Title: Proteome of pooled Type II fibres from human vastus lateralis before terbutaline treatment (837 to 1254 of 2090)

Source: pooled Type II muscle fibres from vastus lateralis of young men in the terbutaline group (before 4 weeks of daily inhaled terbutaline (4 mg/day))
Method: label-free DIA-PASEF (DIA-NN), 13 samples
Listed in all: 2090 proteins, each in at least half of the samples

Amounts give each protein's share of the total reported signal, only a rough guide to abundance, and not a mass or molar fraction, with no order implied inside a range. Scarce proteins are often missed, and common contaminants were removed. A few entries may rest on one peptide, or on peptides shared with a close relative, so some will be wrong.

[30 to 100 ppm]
AARS1 (Alanine--tRNA ligase, cytoplasmic)
ACAA1 (3-ketoacyl-CoA thiolase, peroxisomal)
ACAD8 (Isobutyryl-CoA dehydrogenase, mitochondrial)
ACADSB (Short/branched chain specific acyl-CoA dehydrogenase, mitochondrial)
ACSS2 (Acetyl-coenzyme A synthetase, cytoplasmic)
ACTN4 (Alpha-actinin-4)
ACTR2 (Actin-related protein 2)
ADH1B (All-trans-retinol dehydrogenase [NAD(+)] ADH1B)
ADH5 (Alcohol dehydrogenase class-3)
ADIPOQ (Adiponectin)
ADPRS (ADP-ribosylhydrolase ARH3)
AIMP1 (Aminoacyl tRNA synthase complex-interacting multifunctional protein 1)
AKR1A1 (Aldo-keto reductase family 1 member A1)
ALDH7A1 (Alpha-aminoadipic semialdehyde dehydrogenase)
ANK1 (Ankyrin-1)
ANP32E (Acidic leucine-rich nuclear phosphoprotein 32 family member E)
APCS (Serum amyloid P-component)
APOC1 (Apolipoprotein C-I)
APOO (MICOS complex subunit MIC26)
AQP1 (Aquaporin-1)
ARL3 (ADP-ribosylation factor-like protein 3)
ARL8B (ADP-ribosylation factor-like protein 8B)
ARPC3 (Actin-related protein 2/3 complex subunit 3)
ATOX1 (Copper transport protein ATOX1)
ATP2B1 (Plasma membrane calcium-transporting ATPase 1)
ATP6V1A (V-type proton ATPase catalytic subunit A)
ATPAF1 (ATP synthase mitochondrial F1 complex assembly factor 1)
BAG2 (BAG family molecular chaperone regulator 2)
BCL2L13 (Bcl-2-like protein 13)
BGN (Biglycan)
BLVRB (Flavin reductase (NADPH))
BOLA2 (BolA-like protein 2)
C11orf54 (Ester hydrolase C11orf54)
C11orf68 (UPF0696 protein C11orf68)
C4A (Complement C4-A)
CA4 (Carbonic anhydrase 4)
CALD1 (Caldesmon)
CAND1 (Cullin-associated NEDD8-dissociated protein 1)
CAP1 (Adenylyl cyclase-associated protein 1)
CAPRIN1 (Caprin-1)
CARM1 (Histone-arginine methyltransferase CARM1)
CAV1 (Caveolin-1)
CAVIN2 (Caveolae-associated protein 2)
CAVIN4 (Caveolae-associated protein 4)
CCDC124 (Coiled-coil domain-containing protein 124)
CCS (Copper chaperone for superoxide dismutase)
CCT4 (T-complex protein 1 subunit delta)
CCT7 (T-complex protein 1 subunit eta)
CD9 (CD9 antigen)
CDNF (Cerebral dopamine neurotrophic factor)
CFB (Complement factor B)
CHMP2A (Charged multivesicular body protein 2a)
CLIC5 (Chloride intracellular channel protein 5)
CLIP1 (CAP-Gly domain-containing linker protein 1)
CLNS1A (Methylosome subunit pICln)
CLPB (Mitochondrial disaggregase)
CLTC (Clathrin heavy chain 1)
CLU (Clusterin)
CMPK1 (UMP-CMP kinase)
CMYA5 (Cardiomyopathy-associated protein 5)
CNDP2 (Cytosolic non-specific dipeptidase)
COA6 (Cytochrome c oxidase assembly factor 6 homolog)
COL4A2 (Collagen alpha-2(IV) chain)
COMT (Catechol O-methyltransferase)
COPS4 (COP9 signalosome complex subunit 4)
COPS5 (COP9 signalosome complex subunit 5)
COPS6 (COP9 signalosome complex subunit 6)
COPS8 (COP9 signalosome complex subunit 8)
COX6A2 (Cytochrome c oxidase subunit 6A2, mitochondrial)
CP (Ceruloplasmin)
CPA3 (Mast cell carboxypeptidase A)
CRKL (Crk-like protein)
CSDE1 (Cold shock domain-containing protein E1)
CSE1L (Exportin-2)
CSRP1 (Cysteine and glycine-rich protein 1)
CTBP1 (C-terminal-binding protein 1)
CUL5 (Cullin-5)
DBT (Lipoamide acyltransferase component of branched-chain alpha-keto acid dehydrogenase complex, mitochondrial)
DCAF6 (DDB1- and CUL4-associated factor 6)
DCTN1 (Dynactin subunit 1)
DCUN1D1 (DCN1-like protein 1)
DCXR (L-xylulose reductase)
DDX3Y (ATP-dependent RNA helicase DDX3Y)
DNAJA3 (DnaJ homolog subfamily A member 3, mitochondrial)
DPYSL2 (Dihydropyrimidinase-related protein 2)
DPYSL3 (Dihydropyrimidinase-related protein 3)
DRG1 (Developmentally-regulated GTP-binding protein 1)
DSTN (Destrin)
DTNA (Dystrobrevin alpha)
DUSP28 (Dual specificity phosphatase 28)
DUSP29 (Dual specificity phosphatase 29)
DYNC1H1 (Cytoplasmic dynein 1 heavy chain 1)
DYNLRB1 (Dynein light chain roadblock-type 1)
ECHDC1 (Ethylmalonyl-CoA decarboxylase)
ECPAS (Proteasome adapter and scaffold protein ECM29)
EHD1 (EH domain-containing protein 1)
EIF1 (Eukaryotic translation initiation factor 1)
EIF2B3 (Translation initiation factor eIF2B subunit gamma)
EIF2B5 (Translation initiation factor eIF2B subunit epsilon)
EIF3A (Eukaryotic translation initiation factor 3 subunit A)
EIF3D (Eukaryotic translation initiation factor 3 subunit D)
EIF3F (Eukaryotic translation initiation factor 3 subunit F)
EIF3H (Eukaryotic translation initiation factor 3 subunit H)
EIF3I (Eukaryotic translation initiation factor 3 subunit I)
EIF3M (Eukaryotic translation initiation factor 3 subunit M)
EIF4EBP1 (Eukaryotic translation initiation factor 4E-binding protein 1)
EIF4G1 (Eukaryotic translation initiation factor 4 gamma 1)
EIF5 (Eukaryotic translation initiation factor 5)
ELAVL1 (ELAV-like protein 1)
ELOB (Elongin-B)
EMD (Emerin)
ENDOG (Endonuclease G, mitochondrial)
ENOPH1 (Enolase-phosphatase E1)
EPB41 (Protein 4.1)
EPRS1 (Bifunctional glutamate/proline--tRNA ligase)
ERAP1 (Endoplasmic reticulum aminopeptidase 1)
ERI3 (ERI1 exoribonuclease 3)
ERLIN2 (Erlin-2)
ESYT1 (Extended synaptotagmin-1)
F2 (Prothrombin)
FAHD2A (Oxaloacetate tautomerase FAHD2A, mitochondrial)
FARSA (Phenylalanine--tRNA ligase alpha subunit)
FAU (Ubiquitin-like FUBI-ribosomal protein eS30 fusion protein)
FECH (Ferrochelatase, mitochondrial)
FGG (Fibrinogen gamma chain)
FIS1 (Mitochondrial fission 1 protein)
FKBP4 (Peptidyl-prolyl cis-trans isomerase FKBP4)
FKBP7 (Peptidyl-prolyl cis-trans isomerase FKBP7)
FLNA (Filamin-A)
FN1 (Fibronectin)
FSD2 (Fibronectin type III and SPRY domain-containing protein 2)
FUBP1 (Far upstream element-binding protein 1)
FXR1 (RNA-binding protein FXR1)
FYCO1 (FYVE and coiled-coil domain-containing protein 1)
G3BP1 (Ras GTPase-activating protein-binding protein 1)
G3BP2 (Ras GTPase-activating protein-binding protein 2)
GALK1 (Galactokinase)
GALM (Galactose mutarotase)
GCDH (Glutaryl-CoA dehydrogenase, mitochondrial)
GCLM (Glutamate--cysteine ligase regulatory subunit)
GLRX3 (Glutaredoxin-3)
GLUD1 (Glutamate dehydrogenase 1, mitochondrial)
GNB2 (Guanine nucleotide-binding protein G(I)/G(S)/G(T) subunit beta-2)
GNPDA1 (Glucosamine-6-phosphate deaminase 1)
GORASP2 (Golgi reassembly-stacking protein 2)
GPX1 (Glutathione peroxidase 1)
GPX3 (Glutathione peroxidase 3)
GRPEL1 (GrpE protein homolog 1, mitochondrial)
GRSF1 (G-rich sequence factor 1)
GSPT1 (Eukaryotic peptide chain release factor GTP-binding subunit ERF3A)
GSTK1 (Glutathione S-transferase kappa 1)
GSTM1 (Glutathione S-transferase Mu 1)
H3-3A (Histone H3.3)
HACD1 (Very-long-chain (3R)-3-hydroxyacyl-CoA dehydratase 1)
HDDC2 (5'-deoxynucleotidase HDDC2)
HDHD2 (Haloacid dehalogenase-like hydrolase domain-containing protein 2)
HHATL (Protein-cysteine N-palmitoyltransferase HHAT-like protein)
HNRNPA1 (Heterogeneous nuclear ribonucleoprotein A1)
HNRNPAB (Heterogeneous nuclear ribonucleoprotein A/B)
HNRNPC (Heterogeneous nuclear ribonucleoproteins C1/C2)
HNRNPH1 (Heterogeneous nuclear ribonucleoprotein H)
HNRNPK (Heterogeneous nuclear ribonucleoprotein K)
HNRNPL (Heterogeneous nuclear ribonucleoprotein L)
HNRNPR (Heterogeneous nuclear ribonucleoprotein R)
HNRNPU (Heterogeneous nuclear ribonucleoprotein U)
HOMER1 (Homer protein homolog 1)
HPRT1 (Hypoxanthine-guanine phosphoribosyltransferase)
HSD17B10 (3-hydroxyacyl-CoA dehydrogenase type-2)
HSD17B4 (Peroxisomal multifunctional enzyme type 2)
HSPB3 (Heat shock protein beta-3)
HTRA2 (Serine protease HTRA2, mitochondrial)
IDH3G (Isocitrate dehydrogenase [NAD] subunit gamma, mitochondrial)
IDI1 (Isopentenyl-diphosphate Delta-isomerase 1)
IGHM (Immunoglobulin heavy constant mu)
IGKV3-7 (Probable non-functional immunoglobulin kappa variable 3-7)
IGKV3D-11 (Immunoglobulin kappa variable 3D-11)
ILK (Scaffold protein ILK)
IMPDH2 (Inosine-5'-monophosphate dehydrogenase 2)
IQGAP1 (Ras GTPase-activating-like protein IQGAP1)
ISOC1 (Isochorismatase domain-containing protein 1)
ISOC2 (Isochorismatase domain-containing protein 2)
ITIH2 (Inter-alpha-trypsin inhibitor heavy chain H2)
JPH2 (Junctophilin-2)
JPT2 (Jupiter microtubule associated homolog 2)
JSRP1 (Junctional sarcoplasmic reticulum protein 1)
JUP (Junction plakoglobin)
KARS1 (Lysine--tRNA ligase)
KGD4 (Alpha-ketoglutarate dehydrogenase component 4)
KIF5B (Kinesin-1 heavy chain)
KLHL31 (Kelch-like protein 31)
KPNA1 (Importin subunit alpha-5)
KYAT1 (Kynurenine--oxoglutarate transaminase 1)
L2HGDH (L-2-hydroxyglutarate dehydrogenase, mitochondrial)
LAMB1 (Laminin subunit beta-1)
LAMTOR5 (Ragulator complex protein LAMTOR5)
LANCL1 (Glutathione S-transferase LANCL1)
LCMT1 (Leucine carboxyl methyltransferase 1)
LDHD (Probable D-lactate dehydrogenase, mitochondrial)
LETM1 (Mitochondrial proton/calcium exchanger protein)
LGALS3 (Galectin-3)
LIMCH1 (LIM and calponin homology domains-containing protein 1)
LMAN1 (Protein ERGIC-53)
LMOD3 (Leiomodin-3)
LNPK (Endoplasmic reticulum junction formation protein lunapark)
LONP1 (Lon protease homolog, mitochondrial)
LRRC47 (Leucine-rich repeat-containing protein 47)
MAP2K1 (Dual specificity mitogen-activated protein kinase kinase 1)
MAP2K4 (Dual specificity mitogen-activated protein kinase kinase 4)
MAP3K20 (Mitogen-activated protein kinase kinase kinase 20)
MAPK1 (Mitogen-activated protein kinase 1)
MAPK14 (Mitogen-activated protein kinase 14)
MAPRE1 (Microtubule-associated protein RP/EB family member 1)
MAT2A (S-adenosylmethionine synthase isoform type-2)
MCTS1 (Malignant T-cell-amplified sequence 1)
MECR (Enoyl-[acyl-carrier-protein] reductase, mitochondrial)
MICOS10 (MICOS complex subunit MIC10)
MICOS13 (MICOS complex subunit MIC13)
MIX23 (Protein MIX23)
MMRN2 (Multimerin-2)
MMUT (Methylmalonyl-CoA mutase, mitochondrial)
MPC2 (Mitochondrial pyruvate carrier 2)
MRPL12 (Large ribosomal subunit protein bL12m)
MRPL17 (Large ribosomal subunit protein bL17m)
MRPL19 (Large ribosomal subunit protein bL19m)
MRPL39 (Large ribosomal subunit protein mL39)
MRPL46 (Large ribosomal subunit protein mL46)
MRPS23 (Small ribosomal subunit protein mS23)
MRRF (Ribosome-recycling factor, mitochondrial)
MSI2 (RNA-binding protein Musashi homolog 2)
MTCH2 (Mitochondrial carrier homolog 2)
MTPN (Myotrophin)
MYH13 (Myosin-13)
MYH14 (Myosin-14)
MYH8 (Myosin-8)
NAE1 (NEDD8-activating enzyme E1 regulatory subunit)
NAPRT (Nicotinate phosphoribosyltransferase)
NAXD (ATP-dependent (S)-NAD(P)H-hydrate dehydratase)
NEK7 (Serine/threonine-protein kinase Nek7)
NEK9 (Serine/threonine-protein kinase Nek9)
NEXN (Nexilin)
NFU1 (NFU1 iron-sulfur cluster scaffold homolog, mitochondrial)
NHLRC2 (NHL repeat-containing protein 2)
NIT1 (Deaminated glutathione amidase)
NIT2 (Omega-amidase NIT2)
NOL3 (Nucleolar protein 3)
NSF (Vesicle-fusing ATPase)
NTMT1 (N-terminal Xaa-Pro-Lys N-methyltransferase 1)
NUDT9 (ADP-ribose pyrophosphatase, mitochondrial)
OPA1 (Dynamin-like GTPase OPA1, mitochondrial)
OPLAH (5-oxoprolinase)
PAFAH1B1 (Platelet-activating factor acetylhydrolase IB subunit beta)
PAFAH1B3 (Platelet-activating factor acetylhydrolase IB subunit alpha1)
PAIP1 (Polyadenylate-binding protein-interacting protein 1)
PCCA (Propionyl-CoA carboxylase alpha chain, mitochondrial)
PCCB (Propionyl-CoA carboxylase beta chain, mitochondrial)
PCNA (Proliferating cell nuclear antigen)
PDAP1 (28 kDa heat- and acid-stable phosphoprotein)
PDCD6IP (Programmed cell death 6-interacting protein)
PDCL3 (Phosducin-like protein 3)
PDLIM1 (PDZ and LIM domain protein 1)
PDP1 ([Pyruvate dehydrogenase [acetyl-transferring]]-phosphatase 1, mitochondrial)
PEA15 (Astrocytic phosphoprotein PEA-15)
PFDN6 (Prefoldin subunit 6)
PFKFB1 (6-phosphofructo-2-kinase/fructose-2,6-bisphosphatase 1)
PGAM1 (Phosphoglycerate mutase 1)
PGLS (6-phosphogluconolactonase)
PGM5 (Phosphoglucomutase-like protein 5)
PGRMC1 (Membrane-associated progesterone receptor component 1)
PITRM1 (Presequence protease, mitochondrial)
PLCD4 (1-phosphatidylinositol 4,5-bisphosphate phosphodiesterase delta-4)
PLGRKT (Plasminogen receptor (KT))
PLIN2 (Perilipin-2)
PLIN5 (Perilipin-5)
PLPBP (Pyridoxal phosphate homeostasis protein)
PMPCA (Mitochondrial-processing peptidase subunit alpha)
PNPO (Pyridoxine-5'-phosphate oxidase)
PPA2 (Inorganic pyrophosphatase 2, mitochondrial)
PPID (Peptidyl-prolyl cis-trans isomerase D)
PPP1R12B (Protein phosphatase 1 regulatory subunit 12B)
PPP1R1A (Protein phosphatase 1 regulatory subunit 1A)
PPP1R2 (Protein phosphatase inhibitor 2)
PPP1R7 (Protein phosphatase 1 regulatory subunit 7)
PPP2CA (Serine/threonine-protein phosphatase 2A catalytic subunit alpha isoform)
PRDX4 (Peroxiredoxin-4)
PRKAB2 (5'-AMP-activated protein kinase subunit beta-2)
PRPS1 (Ribose-phosphate pyrophosphokinase 1)
PRPSAP2 (Phosphoribosyl pyrophosphate synthase-associated protein 2)
PSMA2 (Proteasome subunit alpha type-2)
PSMA7 (Proteasome subunit alpha type-7)
PSMB3 (Proteasome subunit beta type-3)
PSMB5 (Proteasome subunit beta type-5)
PSMC1 (26S proteasome regulatory subunit 4)
PSMC2 (26S proteasome regulatory subunit 7)
PSMD1 (26S proteasome non-ATPase regulatory subunit 1)
PSMD3 (26S proteasome non-ATPase regulatory subunit 3)
PSMD6 (26S proteasome non-ATPase regulatory subunit 6)
PSMD7 (26S proteasome non-ATPase regulatory subunit 7)
PSME2 (Proteasome activator complex subunit 2)
PSMF1 (Proteasome inhibitor PI31 subunit)
PTMS (Parathymosin)
PTPN11 (Tyrosine-protein phosphatase non-receptor type 11)
RAB21 (Ras-related protein Rab-21)
RAB2A (Ras-related protein Rab-2A)
RAB9A (Ras-related protein Rab-9A)
RANBP1 (Ran-specific GTPase-activating protein)
RAP1A (Ras-related protein Rap-1A)
RAP2C (Ras-related protein Rap-2c)
RARS1 (Arginine--tRNA ligase, cytoplasmic)
RBKS (Ribokinase)
RBM3 (RNA-binding protein 3)
RBMX (RNA-binding motif protein, X chromosome)
RCN1 (Reticulocalbin-1)
RCN2 (Reticulocalbin-2)
RDX (Radixin)
REEP5 (Receptor expression-enhancing protein 5)
RHOA (Transforming protein RhoA)
RMDN1 (Regulator of microtubule dynamics protein 1)
RPL13 (Large ribosomal subunit protein eL13)
RPL24 (Large ribosomal subunit protein eL24)
RPL26L1 (Ribosomal protein uL24-like)
RPL27 (Large ribosomal subunit protein eL27)
RPL27A (Large ribosomal subunit protein uL15)
RPL35A (Large ribosomal subunit protein eL33)
RPL7A (Large ribosomal subunit protein eL8)
RPS10 (Small ribosomal subunit protein eS10)
RPS14 (Small ribosomal subunit protein uS11)
RPS16 (Small ribosomal subunit protein uS9)
RPS20 (Small ribosomal subunit protein uS10)
RPS25 (Small ribosomal subunit protein eS25)
RPS4X (Small ribosomal subunit protein eS4, X isoform)
RPS6 (Small ribosomal subunit protein eS6)
RPS6KA3 (Ribosomal protein S6 kinase alpha-3)
RPS8 (Small ribosomal subunit protein eS8)
RRAS (Ras-related protein R-Ras)
RTN4 (Reticulon-4)
RUVBL2 (RuvB-like 2)
S100A11 (Protein S100-A11)
S100A16 (Protein S100-A16)
S100A4 (Protein S100-A4)
SBDS (Ribosome maturation protein SBDS)
SCCPDH (Saccharopine dehydrogenase-like oxidoreductase)
SCRN3 (Secernin-3)
SEC22B (Vesicle-trafficking protein SEC22b)
SEC23A (Protein transport protein Sec23A)
SEC31A (Protein transport protein Sec31A)
SEPTIN2 (Septin-2)
SEPTIN7 (Septin-7)
SERPINF1 (Pigment epithelium-derived factor)
SERPING1 (Plasma protease C1 inhibitor)
SESN1 (Sestrin-1)
SETD7 (Histone-lysine N-methyltransferase SETD7)
SGCD (Delta-sarcoglycan)
SGTA (Small glutamine-rich tetratricopeptide repeat-containing protein alpha)
SH3GLB1 (Endophilin-B1)
SHMT2 (Serine hydroxymethyltransferase, mitochondrial)
SLC16A1 (Monocarboxylate transporter 1)
SMIM20 (Small integral membrane protein 20)
SNF8 (Vacuolar-sorting protein SNF8)
SNTB1 (Beta-1-syntrophin)
SORBS1 (Sorbin and SH3 domain-containing protein 1)
SPG7 (Mitochondrial inner membrane m-AAA protease component paraplegin)
SPTAN1 (Spectrin alpha chain, non-erythrocytic 1)
SPTBN1 (Spectrin beta chain, non-erythrocytic 1)
SRI (Sorcin)
SRSF1 (Serine/arginine-rich splicing factor 1)
SRSF3 (Serine/arginine-rich splicing factor 3)
SSPN (Sarcospan)
STIM1 (Stromal interaction molecule 1)
STOM (Stomatin)
STUB1 (E3 ubiquitin-protein ligase CHIP)
STX4 (Syntaxin-4)
STXBP3 (Syntaxin-binding protein 3)
SUB1 (Activated RNA polymerase II transcriptional coactivator p15)
SUMO2 (Small ubiquitin-related modifier 2)
SURF1 (Surfeit locus protein 1)
TAGLN (Transgelin)
TBCA (Tubulin-specific chaperone A)
TBCC (Tubulin-specific chaperone C)
THEM4 (Acyl-coenzyme A thioesterase THEM4)
TIMM10 (Mitochondrial import inner membrane translocase subunit Tim10)
TIMM8A (Mitochondrial import inner membrane translocase subunit Tim8 A)
TINAGL1 (Tubulointerstitial nephritis antigen-like)
TIPRL (TIP41-like protein)
TLN1 (Talin-1)
TMED10 (Transmembrane emp24 domain-containing protein 10)
TMEM11 (Transmembrane protein 11, mitochondrial)
TMLHE (Trimethyllysine dioxygenase, mitochondrial)
TPD52L2 (Tumor protein D54)
TPP2 (Tripeptidyl-peptidase 2)
TPSB2 (Tryptase beta-2)
TRAP1 (Heat shock protein 75 kDa, mitochondrial)
TRIM54 (Tripartite motif-containing protein 54)
TSFM (Elongation factor Ts, mitochondrial)
TUBA1B (Tubulin alpha-1B chain)
TWF2 (Twinfilin-2)
TXNRD1 (Thioredoxin reductase 1, cytoplasmic)
UBAC1 (Ubiquitin-associated domain-containing protein 1)
UBE2D3 (Ubiquitin-conjugating enzyme E2 D3)
UBE2H (Ubiquitin-conjugating enzyme E2 H)
UBE2L3 (Ubiquitin-conjugating enzyme E2 L3)
UBXN1 (UBX domain-containing protein 1)
UFM1 (Ubiquitin-fold modifier 1)
UGGT1 (UDP-glucose:glycoprotein glucosyltransferase 1)
USO1 (General vesicular transport factor p115)
USP15 (Ubiquitin carboxyl-terminal hydrolase 15)
USP5 (Ubiquitin carboxyl-terminal hydrolase 5)
VBP1 (Prefoldin subunit 3)
VPS26A (Vacuolar protein sorting-associated protein 26A)
VPS35 (Vacuolar protein sorting-associated protein 35)
VPS4A (Vacuolar protein sorting-associated protein 4A)
VTN (Vitronectin)
WARS1 (Tryptophan--tRNA ligase, cytoplasmic)
XPNPEP1 (Xaa-Pro aminopeptidase 1)
XPO1 (Exportin-1)
XRCC6 (X-ray repair cross-complementing protein 6)
YBX3 (Y-box-binding protein 3)
YWHAQ (14-3-3 protein theta)
ZYX (Zyxin)